## TG 43:2

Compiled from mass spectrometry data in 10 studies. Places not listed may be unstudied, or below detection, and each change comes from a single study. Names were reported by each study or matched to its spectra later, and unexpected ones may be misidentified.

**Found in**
- liver (Mus musculus) [3 studies]
- blood plasma (Homo sapiens) [2 studies]
- head (Drosophila melanogaster) [1 study]
- thyroid (Homo sapiens) [1 study]
- inguinal adipose tissue (Mus musculus) [1 study]
- perigonadal adipose tissue (Mus musculus) [1 study]
- blood serum (Rattus norvegicus) [1 study]

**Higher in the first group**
- lauric acid-rich diet vs normal chow, both with vehicle, in plasma of female mice with experimental autoimmune encephalomyelitis: 6.4x (n=9)

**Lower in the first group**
- repeated closed-head impacts vs sham, 4 h after, in serum of adult male and female Sprague-Dawley rats: 3.2x (n=11)
- glial Ak1 knockdown vs control, in heads of adult Drosophila melanogaster: 1.7x (n=3)